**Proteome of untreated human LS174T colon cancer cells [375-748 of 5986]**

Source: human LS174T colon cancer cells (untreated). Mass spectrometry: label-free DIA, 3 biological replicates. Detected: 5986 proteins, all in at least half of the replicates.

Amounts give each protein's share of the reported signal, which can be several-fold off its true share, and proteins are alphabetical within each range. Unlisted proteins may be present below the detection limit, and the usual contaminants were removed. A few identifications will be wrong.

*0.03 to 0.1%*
- AARS1
- ACAT1
- ACO2
- ACTA1
- ACTR2
- ADRM1
- AHCY
- AHSA1
- AIMP1
- AK2
- AKR1A1
- ANP32B
- ANXA5
- APEH
- APEX1
- ARF5
- ARPC4
- ATP1B3
- ATP5F1C
- ATP5MF
- ATP5MG
- BAZ1A
- CAP1
- CAPRIN1
- CAPZA1
- CBX3
- CCT6A
- CD151
- CHORDC1
- CLPB
- CNDP2
- CPT1A
- CRYZ
- CSE1L
- CTSD
- CUL4A
- CYP51A1
- DCTN1
- DDX17
- DDX21
- DECR1
- DEK
- DHCR24
- DHX9
- DNAJB1
- DPEP1
- DYNC1H1
- DYNLL1/DYNLL2
- EBP
- ECHS1
- EIF1AX
- EIF2S3
- EIF3A
- EIF3C
- EIF3D
- EIF3E
- EIF3H
- EIF3I
- EIF4A3
- EIF4G1
- EIF6
- EPHX1
- ERO1A
- FAM162A
- FKBP1A
- FLNB
- GARS1
- GLRX3
- GNAI3
- GOT2
- GTF2I
- H1-2
- HACD3
- HADHA
- HIGD1A
- HMGB3
- HNRNPA1
- HNRNPH3
- HSD17B10
- HSD17B11
- HSPB1
- IARS1
- IMPDH2
- IQGAP1
- ISOC2
- ITGA6
- KHDRBS1
- KIF5B
- KIFC1
- LAMP1
- LGALS3BP
- LMNB2
- LONP1
- LPCAT1
- LRPAP1
- LRPPRC
- LRRC47
- LRRC59
- LTA4H
- LUC7L2
- MACROH2A1
- MAP4
- MAT2A
- MATR3
- MCM3
- MCM6
- MCM7
- ME2
- MFSD9
- MLEC
- MYL6
- NDUFB10
- NOP56
- NT5DC3
- NUDC
- NUDT5
- NUP93
- OLA1
- OSBP
- PARK7
- PCBD1
- PDHB
- PFKL
- PPM1G
- PPP1CC/PPP1CA/PPP1CB
- PPP2CB/PPP2CA
- PRKDC
- PRPF40A
- PRPF8
- PSMA2
- PSMA3
- PSMA4
- PSMA5
- PSMB1
- PSMC3
- PSMC6
- PSMD1
- PSMD13
- PSMD3
- PUF60
- RAB11A/RAB11B
- RAB2A/RAB2B
- RAB5C
- RNH1
- RNPS1
- RPL22L1
- RPL35A
- RPL36
- RPL37A
- RPL38
- RPL9
- RPS15
- RPS27/RPS27L
- RTCB
- RUVBL2
- SEC61A1
- SEPTIN2
- SERPINB1
- SERPINH1
- SF3B1
- SF3B2
- SF3B3
- SFN
- SFXN1
- SNRNP70
- SNRPA1
- SOD1
- SORD
- SPR
- SPTAN1
- SSR1
- SSR4
- STMN1
- STRAP
- STT3A
- SUB1
- SUCLA2
- SUPT16H
- SURF4
- TMED2
- TMEM109
- TOP1
- TPM3
- TRA2B
- TSFM
- U2AF2
- UBE2D3/UBE2D2
- UBE2V1/UBE2V2
- UBTF
- UQCRC1
- UQCRC2
- USP34
- USP7
- VCL
- VDAC2
- WDR43
- YWHAG

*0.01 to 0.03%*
- ABCD3
- ACSL3
- ACTN1
- AIMP2
- AK1
- AKR1D1
- ALCAM
- ALDH9A1
- ANP32E
- ARL6IP1
- ARL8A/ARL8B
- ATAD3B/ATAD3A
- ATP5F1D
- ATP5IF1
- ATP5PB
- ATP6V0C
- ATP6V1B2
- BCAP31
- BCLAF1
- BLVRB
- BPNT1
- BUB3
- CALM1/CALM2/CALM3
- CAPZA2
- CBR1
- CCDC47
- CD44
- CD46
- CD9
- CDC37
- CNBP
- COMT
- COPA
- COPB1
- COPB2
- CORO1C
- CTNND1
- CTPS1
- CTTN
- CYB5R3
- CYRIB
- DARS1
- DAZAP1
- DDAH1
- DDT
- DDX1
- DDX3X/DDX3Y
- DDX46
- DFFA
- DHCR7
- DIS3
- DLAT
- DLD
- DNAJA1
- DSP
- DTX3L
- EDF1
- EFTUD2
- EIF1B/EIF1
- EIF3K
- ELAVL1
- EMD
- EPPK1
- ERP29
- ERP44
- ESD
- ETF1
- ETFB
- ETHE1
- EWSR1
- FBL
- GAA
- GCLM
- GFUS
- GLUD1
- GMDS
- GSR
- HADHB
- HAT1
- HEXB
- HLA-C
- HNRNPA0
- HYOU1
- IDH3A
- Igf2bp1
- IPO5
- LAP3
- LARS1
- LETM1
- LIMD1
- MANF
- MAPK1
- MAPRE1
- MARS1
- MCM4
- MTCH2
- MYL12B/MYL12A
- NAP1L4
- NDUFAB1
- NDUFAF2
- NDUFS2
- NIPSNAP1
- NOP2
- NPC2
- NPEPPS
- NUP133
- OCIAD2
- PAFAH1B3
- PDCD6IP
- PDHA1
- PLA2G2A
- PNP
- PPP2R1A
- PRPS2/PRPS1
- PRRC1
- PSMB5
- PSMC2
- PSMC4
- PSMC5
- PSMD12
- PSMD6
- PSMD7
- PSME2
- PSME3
- PSPC1
- PTPA
- RAB21
- RAC1
- RALA
- RANGAP1
- RARS1
- RBM8A
- RCC1
- RCN1
- RPL31
- RPS29
- RRP1
- RTN3
- RUVBL1
- S100A6
- SAFB
- SAR1A
- SARS1
- SCARB2
- SEC22B
- SEC61B
- SEPTIN7
- SKP1
- SLC25A11
- SLC25A24
- SNRNP200
- SOD2
- SPCS2
- SPTB/SPTBN1
- SQOR
- SQSTM1
- SRRM1
- SRSF10
- SUCLG2
- SUGT1
- SUMO2
- TARDBP
- TECR
- THBS1
- TMED10
- TOMM40
- TPT1
- TTLL12
- UBE2M
- UBE2N
- UROD
- VDAC3
- VPS26A
- VPS29
- WDR1
- XPO1
- YARS1